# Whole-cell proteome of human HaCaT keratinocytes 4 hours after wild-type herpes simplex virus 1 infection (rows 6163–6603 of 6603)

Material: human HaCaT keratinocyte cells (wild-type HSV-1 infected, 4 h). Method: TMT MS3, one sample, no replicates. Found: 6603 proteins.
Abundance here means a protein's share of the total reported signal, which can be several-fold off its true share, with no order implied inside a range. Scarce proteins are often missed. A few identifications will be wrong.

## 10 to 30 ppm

| Gene name | Accession |
| --- | --- |
| ABCB6 | Q9NP58 |
| ABHD17B | Q5VST6 |
| AGPAT2 | O15120 |
| AKIRIN2 | Q53H80 |
| AKT1S1 | Q96B36 |
| ALPG | P10696 |
| ANAPC10 | Q9UM13 |
| ANGPTL3 | Q9Y5C1 |
| ARHGEF17 | Q96PE2 |
| ARL6IP6 | Q8N6S5 |
| ATG4A | Q8WYN0 |
| ATP13A2 | Q9NQ11 |
| AXIN1 | O15169 |
| AXL | P30530 |
| B3GALNT2 | Q8NCR0 |
| BCAS4 | Q8TDM0 |
| BCL2L1 | Q07817 |
| BCL7A | Q4VC05 |
| BCLAF3 | A2AJT9 |
| BNC1 | Q01954 |
| BPGM | P07738 |
| BRI3BP | Q8WY22 |
| BTBD10 | Q9BSF8 |
| BTBD2 | Q9BX70 |
| C11orf98 | E9PRG8 |
| C15orf40 | Q8WUR7 |
| C19orf47 | Q8N9M1 |
| C7orf25 | Q9BPX7 |
| CCDC32 | Q9BV29 |
| CDT1 | Q9H211 |
| CEACAM5 | P06731 |
| CEBPG | P53567 |
| CENPC | Q03188 |
| CENPS | Q8N2Z9 |
| CENPT | Q96BT3 |
| CHRAC1 | Q9NRG0 |
| CHST3 | Q7LGC8 |
| CHSY1 | Q86X52 |
| CIAO2A | Q9H5X1 |
| CLUAP1 | Q96AJ1 |
| CNKSR1 | Q969H4 |
| CNOT6 | Q9ULM6 |
| CNPY4 | Q8N129 |
| COL18A1 | P39060 |
| COQ6 | Q9Y2Z9 |
| COQ8A | Q8NI60 |
| CPNE8 | Q86YQ8 |
| CSNK1D | P48730 |
| CTDSP1 | Q9GZU7 |
| CXXC5 | Q7LFL8 |
| CYTH2 | Q99418 |
| DCP1A | Q9NPI6 |
| DDX43 | Q9NXZ2 |
| DECR2 | Q9NUI1 |
| DENND2D | Q9H6A0 |
| DHX40 | Q8IX18 |
| DIP2A | Q14689 |
| DMAC1 | Q96GE9 |
| DMAC2 | Q9NW81 |
| DNAJC15 | Q9Y5T4 |
| DSE | Q9UL01 |
| EDARADD | Q8WWZ3 |
| EDEM3 | Q9BZQ6 |
| EDIL3 | O43854 |
| EEF2KMT | Q96G04 |
| EPHB4 | P54760 |
| EPN3 | Q9H201 |
| ESPN | B1AK53 |
| FAM133B | Q5BKY9 |
| FAM193B | Q96PV7 |
| FAM53B | Q14153 |
| FANCG | O15287 |
| FASTKD3 | Q14CZ7 |
| FBXO7 | Q9Y3I1 |
| FBXW2 | Q9UKT8 |
| FCF1 | Q9Y324 |
| FERRY3 | Q9NQ89 |
| FIRRM | Q9NSG2 |
| FRZB | Q92765 |
| FYB1 | O15117 |
| GABPB2 | Q8TAK5 |
| GATA2 | P23769 |
| GLCCI1 | Q86VQ1 |
| GM2A | P17900 |
| GPAA1 | O43292 |
| GPR39 | O43194 |
| GRAMD1A | Q96CP6 |
| GRN | P28799 |
| GTF2H5 | Q6ZYL4 |
| GTF3C6 | Q969F1 |
| GZF1 | Q9H116 |
| HCK | P08631 |
| HDHD3 | Q9BSH5 |
| HECTD4 | Q9Y4D8 |
| HEMK2 | Q9Y5N5 |
| HLA-E | P13747 |
| HPGD | P15428 |
| HSDL1 | Q3SXM5 |
| HSPA13 | P48723 |
| HUS1 | O60921 |
| IFT22 | Q9H7X7 |
| IFT70B | Q8N4P2 |
| IGSF8 | Q969P0 |
| INTS5 | Q6P9B9 |
| IP6K1 | Q92551 |
| IQSEC2 | Q5JU85 |
| ITGB1BP1 | O14713 |
| JMJD4 | Q9H9V9 |
| JUND | P17535 |
| KDM1B | Q8NB78 |
| KIF24 | Q5T7B8 |
| KLRG2 | A4D1S0 |
| KYAT1 | Q16773 |
| LDB1 | Q86U70 |
| LIAS | O43766 |
| LPIN1 | Q14693 |
| LRCH4 | O75427 |
| LRRC8E | Q6NSJ5 |
| LSM8 | O95777 |
| MAK16 | Q9BXY0 |
| MALSU1 | Q96EH3 |
| MBOAT2 | Q6ZWT7 |
| MED18 | Q9BUE0 |
| MND1 | Q9BWT6 |
| MRS2 | Q9HD23 |
| MTCL1 | Q9Y4B5 |
| MTG2 | Q9H4K7 |
| MTRF1L | Q9UGC7 |
| MYC | P01106 |
| N4BP2L2 | Q92802 |
| NBEAL1 | Q6ZS30 |
| NCBP2AS2 | Q69YL0 |
| NDUFAF3 | Q9BU61 |
| NDUFB9 | Q9Y6M9 |
| NET1 | Q7Z628 |
| NR2C2AP | Q86WQ0 |
| NRBF2 | Q96F24 |
| NRP1 | O14786 |
| NT5DC3 | Q86UY8 |
| NUDT6 | P53370 |
| NXT1 | Q9UKK6 |
| NXT2 | Q9NPJ8 |
| OXNAD1 | Q96HP4 |
| OXSM | Q9NWU1 |
| P3H1 | Q32P28 |
| PABIR1 | Q96E09 |
| PAN3 | Q58A45 |
| PANK2 | Q9BZ23 |
| PAX9 | P55771 |
| PBX1 | P40424 |
| PDK1 | Q15118 |
| PGGT1B | P53609 |
| PHC1 | P78364 |
| PHF12 | Q96QT6 |
| PHLDB3 | Q6NSJ2 |
| PIGN | O95427 |
| PIP5K1A | Q99755 |
| PLEKHA6 | Q9Y2H5 |
| PNKD | Q8N490 |
| POLR3H | Q9Y535 |
| PPOX | P50336 |
| PPP1R12B | O60237 |
| PPP1R37 | O75864 |
| PRKAB1 | Q9Y478 |
| PRMT9 | Q6P2P2 |
| PROSER1 | Q86XN7 |
| PRR9 | Q5T870 |
| PTPRE | P23469 |
| PTS | Q03393 |
| PTTG1IP | P53801 |
| RAB24 | Q969Q5 |
| RAB29 | O14966 |
| RHOB | P62745 |
| RHOBTB3 | O94955 |
| RHPN2 | Q8IUC4 |
| RILPL1 | Q5EBL4 |
| RNF138 | Q8WVD3 |
| RNF181 | Q9P0P0 |
| RNF185 | Q96GF1 |
| RNF220 | Q5VTB9 |
| RPS6KB1 | P23443 |
| RUNDC1 | Q96C34 |
| SAC3D1 | A6NKF1 |
| SAMD1 | Q6SPF0 |
| SAPCD2 | Q86UD0 |
| SCAMP2 | O15127 |
| SCNM1 | Q9BWG6 |
| SDR39U1 | Q9NRG7 |
| SERINC1 | Q9NRX5 |
| SERPINE1 | P05121 |
| SETD7 | Q8WTS6 |
| SGO1 | Q5FBB7 |
| SGSH | P51688 |
| SH3YL1 | Q96HL8 |
| SHPK | Q9UHJ6 |
| SIKE1 | Q9BRV8 |
| SIPA1L1 | O43166 |
| SKP2 | Q13309 |
| SLC25A16 | P16260 |
| SLC27A1 | Q6PCB7 |
| SLF2 | Q8IX21 |
| SMYD2 | Q9NRG4 |
| SNAPC2 | Q13487 |
| SNX11 | Q9Y5W9 |
| SNX14 | Q9Y5W7 |
| SORCS2 | Q96PQ0 |
| SORT1 | Q99523 |
| SRXN1 | Q9BYN0 |
| STARD3 | Q14849 |
| STEAP4 | Q687X5 |
| STRIP2 | Q9ULQ0 |
| STX10 | O60499 |
| SUCO | Q9UBS9 |
| SUFU | Q9UMX1 |
| SULT1A3 | P0DMM9 |
| SUV39H2 | Q9H5I1 |
| SYF2 | O95926 |
| SYNPO | Q8N3V7 |
| TAMM41 | Q96BW9 |
| TCEANC2 | Q96MN5 |
| TCIRG1 | Q13488 |
| TDP2 | O95551 |
| TECPR1 | Q7Z6L1 |
| TESMIN | Q9Y4I5 |
| THTPA | Q9BU02 |
| TIMM17A | Q99595 |
| TMCC1 | O94876 |
| TMCO4 | Q5TGY1 |
| TMEM126A | Q9H061 |
| TMEM87B | Q96K49 |
| TMLHE | Q9NVH6 |
| TOMM20 | Q15388 |
| TOR2A | Q5JU69 |
| TRADD | Q15628 |
| TRIM44 | Q96DX7 |
| TRUB2 | O95900 |
| TTC21B | Q7Z4L5 |
| TTL | Q8NG68 |
| TUBB2A | Q13885 |
| TULP3 | O75386 |
| TXNDC15 | Q96J42 |
| TYW5 | A2RUC4 |
| UBE2F | Q969M7 |
| UGGT2 | Q9NYU1 |
| UIMC1 | Q96RL1 |
| USP33 | Q8TEY7 |
| USP43 | Q70EL4 |
| UXT | Q9UBK9 |
| VPS26C | O14972 |
| WASHC4 | Q2M389 |
| WWP1 | Q9H0M0 |
| XPA | P23025 |
| YPEL5 | P62699 |
| ZDHHC17 | Q8IUH5 |
| ZFAND6 | Q6FIF0 |
| ZFYVE27 | Q5T4F4 |
| ZNF131 | P52739 |
| ZNF414 | Q96IQ9 |
| ZNF503 | Q96F45 |
| ZNF644 | Q9H582 |
| ZNRF2 | Q8NHG8 |

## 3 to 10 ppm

| Gene | Accession |
| --- | --- |
| ACAD11 | Q709F0 |
| ACOX3 | O15254 |
| ADAMTS1 | Q9UHI8 |
| ALAS1 | P13196 |
| ALKBH4 | Q9NXW9 |
| ANGEL2 | Q5VTE6 |
| AP4S1 | Q9Y587 |
| ASF1B | Q9NVP2 |
| ATG2A | Q2TAZ0 |
| ATXN7 | O15265 |
| ATXN7L3B | Q96GX2 |
| B3GNT5 | Q9BYG0 |
| BEND3 | Q5T5X7 |
| BICDL2 | A1A5D9 |
| BMPR1A | P36894 |
| BRMS1 | Q9HCU9 |
| BRWD1 | Q9NSI6 |
| C16orf74 | Q96GX8 |
| C8orf82 | Q6P1X6 |
| CADM1 | Q9BY67 |
| CCDC120 | Q96HB5 |
| CCDC97 | Q96F63 |
| CDC45 | O75419 |
| CDCA7L | Q96GN5 |
| CENPO | Q9BU64 |
| CEP135 | Q66GS9 |
| CEP44 | Q9C0F1 |
| CHCHD2 | Q9Y6H1 |
| CHKA | P35790 |
| CKS1B | P61024 |
| CLCN2 | P51788 |
| CLN6 | Q9NWW5 |
| COL6A1 | P12109 |
| COL6A3 | P12111 |
| CRIM1 | Q9NZV1 |
| CRTC1 | Q6UUV9 |
| CTDSPL | O15194 |
| CTNND2 | Q9UQB3 |
| CYP1B1 | Q16678 |
| CYTH1 | Q15438 |
| DBNDD1 | Q9H9R9 |
| DCAF16 | Q9NXF7 |
| DERPC | P0CG12 |
| DLG3 | Q92796 |
| DNAJC25 | Q9H1X3 |
| DONSON | Q9NYP3 |
| DOP1B | Q9Y3R5 |
| DTWD2 | Q8NBA8 |
| DUSP9 | Q99956 |
| EDEM2 | Q9BV94 |
| ENDOV | Q8N8Q3 |
| ENGASE | Q8NFI3 |
| ENTR1 | Q96C92 |
| ETV3 | P41162 |
| FAM169A | Q9Y6X4 |
| FDFT1 | P37268 |
| FGFR1OP2 | Q9NVK5 |
| FOXA1 | P55317 |
| FOXRED2 | Q8IWF2 |
| FRMD5 | Q7Z6J6 |
| GAA | P10253 |
| GAS2L1 | Q99501 |
| GAS6 | Q14393 |
| HECA | Q9UBI9 |
| HOMEZ | Q8IX15 |
| HRH1 | P35367 |
| HYI | Q5T013 |
| IFT57 | Q9NWB7 |
| IGFBP6 | P24592 |
| IL17RA | Q96F46 |
| IL1B | P01584 |
| INVS | Q9Y283 |
| IRF3 | Q14653 |
| IRX2 | Q9BZI1 |
| ITFG2 | Q969R8 |
| ITGA4 | P13612 |
| KANSL1 | Q7Z3B3 |
| KCTD1 | Q719H9 |
| KDM4B | O94953 |
| KDM4C | Q9H3R0 |
| KDM5B | Q9UGL1 |
| KHNYN | O15037 |
| KLHL12 | Q53G59 |
| KLHL26 | Q53HC5 |
| KLHL42 | Q9P2K6 |
| LMF2 | Q9BU23 |
| LNX2 | Q8N448 |
| LPGAT1 | Q92604 |
| LRP10 | Q7Z4F1 |
| LRRC1 | Q9BTT6 |
| LUZP2 | Q86TE4 |
| MAD2L1 | Q13257 |
| MAGED1 | Q9Y5V3 |
| MAML2 | Q8IZL2 |
| MAN2B2 | Q9Y2E5 |
| MECOM | Q03112 |
| MEX3C | Q5U5Q3 |
| MFSD4B | Q5TF39 |
| MIER2 | Q8N344 |
| MINDY2 | Q8NBR6 |
| MKRN4P | Q13434 |
| MORC4 | Q8TE76 |
| MRPS18C | Q9Y3D5 |
| MTERF1 | Q99551 |
| MTFR1L | Q9H019 |
| MXRA5 | Q9NR99 |
| NAB1 | Q13506 |
| NAV3 | Q8IVL0 |
| NCOA6 | Q14686 |
| NDUFAF5 | Q5TEU4 |
| NFYB | P25208 |
| NIPSNAP1 | Q9BPW8 |
| NR2F1 | P10589 |
| NRG1 | Q02297 |
| PABPN1 | Q86U42 |
| PANK3 | Q9H999 |
| PANX1 | Q96RD7 |
| PASK | Q96RG2 |
| PBLD | P30039 |
| PCDH7 | O60245 |
| PLSCR3 | Q9NRY6 |
| PLXDC2 | Q6UX71 |
| PROM2 | Q8N271 |
| PRR14 | Q9BWN1 |
| PWWP3A | Q2TAK8 |
| RAD54B | Q9Y620 |
| RAP2C | Q9Y3L5 |
| RBM4B | Q9BQ04 |
| RBPMS | Q93062 |
| RFXAP | O00287 |
| RGP1 | Q92546 |
| RGS20 | O76081 |
| RPP25L | Q8N5L8 |
| RPS6KB2 | Q9UBS0 |
| RPUSD3 | Q6P087 |
| SCRN2 | Q96FV2 |
| SEMA3C | Q99985 |
| SENP7 | Q9BQF6 |
| SESTD1 | Q86VW0 |
| SLC25A40 | Q8TBP6 |
| SLFN13 | Q68D06 |
| SMAD1 | Q15797 |
| SMPDL3B | Q92485 |
| SNX24 | Q9Y343 |
| SNX30 | Q5VWJ9 |
| SREBF2 | Q12772 |
| STARD9 | Q9P2P6 |
| STRADA | Q7RTN6 |
| TBC1D22A | Q8WUA7 |
| TBX3 | O15119 |
| TCF12 | Q99081 |
| TEAD4 | Q15561 |
| TENT2 | Q6PIY7 |
| TGFB2 | P61812 |
| THAP4 | Q8WY91 |
| TIMM10B | Q9Y5J6 |
| TIMM29 | Q9BSF4 |
| TIMP1 | P01033 |
| TMEM201 | Q5SNT2 |
| TMEM33 | P57088 |
| TNFRSF10D | Q9UBN6 |
| TNIP1 | Q15025 |
| TOM1 | O60784 |
| TUBGCP6 | Q96RT7 |
| UBE2G2 | P60604 |
| UNC119 | Q13432 |
| USP37 | Q86T82 |
| VEZT | Q9HBM0 |
| WDFY3 | Q8IZQ1 |
| WRAP53 | Q9BUR4 |
| XXYLT1 | Q8NBI6 |
| YDJC | A8MPS7 |
| YJU2B | P13994 |
| ZCCHC7 | Q8N3Z6 |
| ZDHHC3 | Q9NYG2 |
| ZFAND2B | Q8WV99 |
| ZHX2 | Q9Y6X8 |
| ZNF16 | P17020 |
| ZNF808 | Q8N4W9 |

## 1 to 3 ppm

| Gene name | Protein id |
| --- | --- |
| FHIP1A | Q05DH4 |